Title: XP_020926897.1 (fragile X mental retardation syndrome-related protein 1 isoform X1) in Sus scrofa

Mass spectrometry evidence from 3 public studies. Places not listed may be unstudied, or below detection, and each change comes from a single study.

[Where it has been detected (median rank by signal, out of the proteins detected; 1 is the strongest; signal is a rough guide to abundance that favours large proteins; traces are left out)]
skeletal muscle: no. 500 of 1800 (2 studies, 380 to 610)
skeletal muscle (upper arm): no. 490 of 1600 (1 study)
skeletal muscle (thigh): no. 520 of 1700 (1 study)
triceps brachii muscle: no. 420 of 950 (1 study)
biceps femoris muscle: no. 420 of 910 (1 study)
muscle satellite cells: no. 960 of 2700 (1 study)

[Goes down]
skeletal muscle of domestic pigs | DMD exon 52 deletion vs wild type, younger than 1 week | 1.5× (n=4)